At3g20100 (cytochrome P450%2C family 705%2C subfamily A%2C polypeptide 19), Arabidopsis thaliana [AT3G20100]

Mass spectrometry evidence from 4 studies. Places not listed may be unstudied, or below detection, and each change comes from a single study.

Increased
- ciaf1-1 mutant vs wild type Col-0 [leaves of mature rosette of Arabidopsis thaliana]: 1.6× (n=2)
- light-grown vs dark-grown [Arabidopsis thaliana cell suspension cultures]: quantified only in light (n=4)

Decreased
- phosphate vs phosphate-starved [Arabidopsis thaliana suspension cell cultures]: 1.6× (n=4)
- phosphite vs phosphate-starved [Arabidopsis thaliana suspension cell cultures]: 1.6× (n=4)
- nitrogen starvation vs control with nitrogen, in atg7 knockout [Arabidopsis thaliana plants]: 1.9× (n=4)